== PI4KA (Phosphatidylinositol 4-kinase alpha) in Bos taurus ==

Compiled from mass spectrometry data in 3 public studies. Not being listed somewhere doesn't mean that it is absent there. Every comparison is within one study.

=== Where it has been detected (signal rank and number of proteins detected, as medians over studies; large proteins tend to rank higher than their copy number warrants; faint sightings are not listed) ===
- granulosa cells — no. 780 of 4100 (1 study)
- arcuate nucleus — no. 900 of 4300 (1 study)
- kidney — no. 1200 of 5200 (1 study)